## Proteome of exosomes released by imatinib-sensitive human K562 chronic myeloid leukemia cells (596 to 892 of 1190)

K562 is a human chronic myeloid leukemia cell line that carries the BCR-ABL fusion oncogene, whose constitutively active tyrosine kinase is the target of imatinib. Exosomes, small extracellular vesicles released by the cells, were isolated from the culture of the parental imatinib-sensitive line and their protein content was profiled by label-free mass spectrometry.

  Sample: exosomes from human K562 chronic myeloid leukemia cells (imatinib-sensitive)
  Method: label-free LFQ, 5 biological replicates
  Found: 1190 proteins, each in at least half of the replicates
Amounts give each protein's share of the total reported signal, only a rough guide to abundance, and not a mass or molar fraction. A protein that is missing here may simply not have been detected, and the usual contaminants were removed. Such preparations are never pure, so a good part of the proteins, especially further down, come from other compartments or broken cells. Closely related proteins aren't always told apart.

rank	gene_name	abundance (ppm)	known_location
596	DYSF	130	cell membrane and sarcolemma
597	CS	130	mitochondrion
598	APEX1	130	nucleus and nucleolus
599	NEDD4L	130	cytoplasm and Golgi
600	EIF3B	130	cytoplasm and stress granule
601	GFPT1	130	
602	UBA2	130	cytoplasm and nucleus
603	KARS1	130	cytoplasm and cytosol
604	EIF6	120	cytoplasm and nucleus
605	NOP2	120	nucleus and nucleolus
606	SUPT16H	120	nucleus and chromosome
607	FLNB	120	cytoplasm and cell cortex
608	RRM1	120	cytoplasm
609	CBS	120	cytoplasm and nucleus
610	MAGED2	120	
611	CLEC11A	120	cytoplasm and secreted
612	COPB1	120	cytoplasm and Golgi
613	SCAMP2	120	Golgi and recycling endosome membrane
614	DNAJA1	120	membrane and cytoplasm
615	KRT8	120	cytoplasm and nucleus
616	XPO7	120	cytoplasm and nucleus
617	SNRPD3	120	cytoplasm and cytosol
618	GNA13	120	cell membrane and melanosome
619	EIF4G1	120	cytoplasm and nucleus
620	MDH1	120	cytoplasm and cytosol
621	KPNA2	120	cytoplasm and nucleus
622	ACTR2	120	cytoplasm and cytoskeleton
623	CDC37	120	cytoplasm
624	HYOU1	120	endoplasmic reticulum
625	STEAP3	120	endosome membrane
626	HLA-G	120	cell membrane and endoplasmic reticulum
627	NAPA	120	cell membrane
628	SLC5A6	120	cell membrane and apical cell membrane
629	ATP7A	120	Golgi and cell membrane
630	ADSL	120	
631	PDLIM1	120	cytoplasm and cytoskeleton
632	NMT1	120	cytoplasm and cytosol
633	PAK4	120	cytoplasm
634	CD47	120	cell membrane
635	STAM	120	cytoplasm and early endosome membrane
636	MCM2	120	nucleus and chromosome
637	PCMT1	110	cytoplasm and cytosol
638	PFAS	110	cytoplasm
639	RAB27A	110	membrane and melanosome
640	BST2	110	Golgi and cell membrane
641	NOP58	110	nucleus and nucleolus
642	HSP90AB2P	110	cytoplasm
643	SEPTIN5	110	cytoplasm and cytoskeleton
644	ESYT1	110	endoplasmic reticulum and cell membrane
645	USO1	110	cytoplasm and cytosol
646	PPM1F	110	
647	SCARB1	110	cell membrane and membrane
648	TRA2B	110	nucleus
649	GLO1	110	
650	MYL4	110	
651	PSMD12	110	
652	HSPA1L	110	
653	PLEK	110	
654	NUP93	110	nucleus and nuclear pore complex
655	EIF3L	110	cytoplasm
656	DNAJB1	110	cytoplasm and nucleus
657	STX3	110	apical cell membrane and nucleus
658	COPG1	110	cytoplasm and Golgi
659	DHX15	110	nucleus and nucleolus
660	SEMA4C	110	postsynaptic density membrane and cytoplasmic vesicle
661	RCC1	100	nucleus and chromosome
662	PDIA6	100	endoplasmic reticulum and cell membrane
663	HP1BP3	100	nucleus and chromosome
664	ETFB	100	mitochondrion
665	ATP6V1D	100	membrane and cytoplasmic vesicle
666	TMPO	100	nucleus and cytoplasm
667	SLC29A1	100	basolateral cell membrane and apical cell membrane
668	PSMA7/PSMA8	100	cytoplasm and nucleus
669	PDCD5	100	
670	MAP2K2	100	cytoplasm and membrane
671	NOTCH1	100	cell membrane and late endosome membrane
672	ANXA7	100	
673	RAB10	100	cytoplasmic vesicle membrane and Golgi
674	ALDH1L1	100	cytoplasm and cytosol
675	AGTRAP	100	endoplasmic reticulum and Golgi
676	ANP32A	100	nucleus and cytoplasm
677	ANK1	100	cytoplasm and cytoskeleton
678	ZDHHC5	100	cell membrane and synapse
679	ASS1	100	cytoplasm and cytosol
680	CHMP2A	99	late endosome membrane and nucleus
681	NUDC	99	cytoplasm and cytoskeleton
682	USP5	99	cytoplasm and stress granule
683	RAB8A	99	cell membrane and Golgi
684	TALDO1	98	nucleus and cytoplasm
685	SMARCA5	98	nucleus and chromosome
686	PACSIN3	98	cytoplasm and cell membrane
687	LYPLA1	98	cytoplasm and cell membrane
688	P4HB	98	endoplasmic reticulum and melanosome
689	PFKL	98	cytoplasm
690	DEK	97	nucleus
691	AXL	97	cell membrane
692	GGT1/GGT3P/GGT2P	96	cell membrane
693	NIFK	96	nucleus and nucleolus
694	HMGCS1	96	cytoplasm
695	USP15	95	cytoplasm and nucleus
696	GYPA	95	cell membrane
697	EIF2A	95	
698	SMC2	95	nucleus and cytoplasm
699	STX12	95	endosome membrane and Golgi
700	SNAP29	94	cytoplasm and Golgi
701	NOSTRIN	93	cell membrane and cytoplasmic vesicle
702	ATP6V0A1	93	cytoplasmic vesicle and clathrin-coated vesicle membrane
703	PTPRA	93	cell membrane and cell junction
704	FAU	93	cytoplasm and nucleus
705	BUB3	93	nucleus and chromosome
706	ABI1	91	cytoplasm and nucleus
707	LTBP1	91	secreted and extracellular space
708	ARPC4	91	cytoplasm and cytoskeleton
709	MCM6	91	nucleus and chromosome
710	ATP2A2	91	endoplasmic reticulum and sarcoplasmic reticulum membrane
711	SRRM2	90	nucleus
712	GRB2	90	nucleus and cytoplasm
713	PLOD1	88	rough endoplasmic reticulum membrane
714	PTBP1	88	nucleus
715	PI4K2A	88	Golgi and membrane raft
716	EXT1	88	Golgi and endoplasmic reticulum
717	RALY	88	nucleus
718	DLST	87	mitochondrion and nucleus
719	DCTN1	87	cytoplasm and cytoskeleton
720	ARHGDIA	87	cytoplasm
721	GNAS	87	cell membrane
722	ILF2	87	nucleus and nucleolus
723	ATP6V0D1	87	membrane and lysosome
724	SMC3	86	nucleus and chromosome
725	SAMSN1	86	nucleus and cytoplasm
726	THOC2	86	nucleus and cytoplasm
727	ACTL6A	86	nucleus
728	SSRP1	86	nucleus and nucleolus
729	SNRPB/SNRPN	86	cytoplasm and cytosol
730	NONO	86	nucleus and nucleolus
731	FTL	85	cytoplasmic vesicle and autophagosome
732	FUCA2	85	secreted
733	PSMA4	85	cytoplasm and nucleus
734	VAMP8	85	lysosome and early endosome membrane
735	SPTA1	85	cytoplasm and cytoskeleton
736	CAT	85	peroxisome
737	CMAS	84	nucleus
738	CLTB	84	cytoplasmic vesicle membrane and membrane
739	GAPVD1	84	membrane and endosome
740	SLC44A2	84	cell membrane and mitochondrion
741	EDC4	83	cytoplasm and p-body
742	CDCP1	83	cell membrane and secreted
743	EIF5	83	cytoplasm
744	RBBP4	83	nucleus and chromosome
745	CD55	83	cell membrane and secreted
746	GEMIN5	83	nucleus and nucleoplasm
747	SGTA	82	cytoplasm and nucleus
748	SNU13	82	nucleus and nucleolus
749	KIF5B	82	cytoplasm and cytoskeleton
750	IFNGR1	82	cell membrane
751	GALNT2	82	Golgi and secreted
752	TGFB1I1	81	cell junction and focal adhesion
753	ESD	81	cytoplasm and cytoplasmic vesicle
754	CORO1B	81	cytoplasm and cytoskeleton
755	ATP6V1E1	80	apical cell membrane and cytoplasmic vesicle
756	COMT	80	cytoplasm and cell membrane
757	CLIC4	79	cytoplasm and cytoskeleton
758	SET/SETSIP	79	cytoplasm and cytosol
759	VDAC2	79	mitochondrion and membrane
760	DNMT1	79	nucleus
761	IDH1	79	cytoplasm and cytosol
762	FLT1	78	cell membrane and endosome
763	ATP5PO	78	mitochondrion
764	ECM1	77	secreted and extracellular space
765	CPNE1	77	nucleus and cytoplasm
766	ARL15	77	
767	TUFM	77	mitochondrion
768	EBNA1BP2	77	nucleus and nucleolus
769	VAPA	77	endoplasmic reticulum and cell membrane
770	ARCN1	77	cytoplasm and Golgi
771	HGS	77	cytoplasm and early endosome membrane
772	SMARCA4	76	nucleus
773	EHD4	76	early endosome membrane and recycling endosome membrane
774	MYO6	76	Golgi and nucleus
775	EGFL7	75	secreted and extracellular space
776	ATP6V1H	75	cytoplasmic vesicle and clathrin-coated vesicle membrane
777	BZW2	75	cytoplasm
778	QSOX1	74	Golgi and secreted
779	KIDINS220	74	membrane and late endosome
780	POLR2B	74	nucleus
781	SEC31A	74	cytoplasm and cytoplasmic vesicle
782	IGSF3	74	membrane
783	TSPAN14	74	cell membrane
784	THOC1	73	nucleus and nucleoplasm
785	FKBP4	73	cytoplasm and cytosol
786	ARPC2	73	cytoplasm and cytoskeleton
787	DSP	73	cell junction and desmosome
788	SLC4A2	72	apical cell membrane and basolateral cell membrane
789	EIF3D	72	cytoplasm
790	TM9SF2	72	endosome membrane and Golgi
791	TNPO1	72	cytoplasm and nucleus
792	OTUB1	72	cytoplasm
793	POLR2A	72	nucleus and cytoplasm
794	AKR1C1/AKR1C3/AKR1C2/…	72	cytoplasm and cytosol
795	XPO1	71	cytoplasm and nucleus
796	ADH5	71	cytoplasm
797	CUL4B	70	cytoplasm and nucleus
798	SRGAP2	70	cell membrane and cell projection
799	RNH1	70	cytoplasm and nucleus
800	APLP2	70	cell membrane and nucleus
801	RANGAP1	70	cytoplasm and nucleus
802	SRSF10	69	nucleus and cytoplasm
803	LAPTM4B	69	endomembrane system and late endosome membrane
804	TTLL12	69	cytoplasm and midbody
805	SRSF11	69	nucleus
806	NHERF2	68	endomembrane system and nucleus
807	USP9X/USP9Y	68	cytoplasm and cytosol
808	PSMD4	68	
809	LRRC59	68	microsome membrane and endoplasmic reticulum
810	RBM25	68	nucleus and cytoplasm
811	DDX6	68	cytoplasm and p-body
812	MPST	68	cytoplasm and mitochondrion
813	CARS1	68	cytoplasm
814	CHMP1A	68	cytoplasm and endosome membrane
815	CHMP4A	67	cytoplasmic vesicle membrane and late endosome membrane
816	PHB1	67	mitochondrion and nucleus
817	ITM2C	67	lysosome and cell membrane
818	SLC25A5	67	mitochondrion and membrane
819	TBCA	66	cytoplasm and cytoskeleton
820	NID1	66	secreted and extracellular space
821	TMEM30A	66	membrane and cell membrane
822	SEC24C	66	cytoplasmic vesicle and copii-coated vesicle membrane
823	AK2	66	mitochondrion
824	VAMP7	66	cytoplasmic vesicle and secretory vesicle membrane
825	ECPAS	66	endoplasmic reticulum and endosome
826	SF3B2	66	nucleus
827	SEPTIN11	65	cytoplasm and cytoskeleton
828	ASPN	65	secreted and extracellular space
829	KRT18	65	nucleus and cytoplasm
830	ACSL3	65	mitochondrion and peroxisome
831	EIF4H	65	cytoplasm and perinuclear region
832	SLC25A3	64	mitochondrion
833	PSME4	64	cytoplasm and cytosol
834	EHD2	64	cell membrane and membrane
835	POLR1C	64	nucleus and nucleolus
836	TUBG1/TUBG2	64	cytoplasm and cytoskeleton
837	RPF2	64	nucleus and nucleolus
838	NAMPT	64	nucleus and cytoplasm
839	IGF2BP3	64	nucleus and cytoplasm
840	S100A11	63	cytoplasm and nucleus
841	SVEP1	63	secreted and nucleus
842	ELAVL1	63	cytoplasm and nucleus
843	ITGA6	63	cell membrane
844	ARHGEF2	63	cytoplasm and cytoskeleton
845	LMAN2	63	endoplasmic reticulum and Golgi
846	LMBRD1	62	endoplasmic reticulum and lysosome
847	SMC1A	62	nucleus and chromosome
848	G3BP1	62	cytoplasm and cytosol
849	EIF3J	62	cytoplasm
850	CALR	62	endoplasmic reticulum and cytoplasm
851	SLC12A7	62	cell membrane
852	EIF3F	62	cytoplasm
853	OAT	62	mitochondrion
854	ACAT2	62	cytoplasm and cytosol
855	PTPN23	61	nucleus and cytoplasm
856	STK24	61	cytoplasm and nucleus
857	WDR77	61	nucleus and cytoplasm
858	PI4KA	60	cytoplasm and cell membrane
859	ETF1	60	cytoplasm
860	DDAH2	60	cytoplasm and mitochondrion
861	SERBP1	60	cytoplasm and nucleus
862	VPS29	60	cytoplasm and membrane
863	LPL	60	cell membrane and secreted
864	MAP1LC3B/MAP1LC3B2	60	cytoplasmic vesicle and autophagosome membrane
865	ATP2B4	60	cell membrane and cell projection
866	BAIAP2	59	cytoplasm and membrane
867	STXBP3	59	cytoplasm and cytosol
868	SLC19A1	59	cell membrane and apical cell membrane
869	DYNC1I2	59	cytoplasm and cytoskeleton
870	NUCB1	59	Golgi and cytoplasm
871	NUTF2	58	cytoplasm and cytosol
872	AKR1B10	58	lysosome and secreted
873	FKBP5	58	cytoplasm and nucleus
874	SLC44A1	58	cell membrane and mitochondrion
875	PRMT1	58	nucleus and nucleoplasm
876	SEC16A	57	endoplasmic reticulum and Golgi
877	EMILIN2	57	secreted and extracellular space
878	ACP1	57	cytoplasm
879	FAT4	57	membrane
880	PSMB1	57	cytoplasm and nucleus
881	ADK	57	nucleus and cytoplasm
882	ACO2	57	mitochondrion
883	XPNPEP1	57	cytoplasm and cytosol
884	USP14	57	cytoplasm and cell membrane
885	STAT5A	56	cytoplasm and nucleus
886	PROCR	56	membrane
887	GNL1	56	
888	PTPRS	56	cell membrane and cell projection
889	PCNA	56	nucleus
890	ALDOC	55	
891	NAA50	55	cytoplasm and nucleus
892	SERINC1	55	endoplasmic reticulum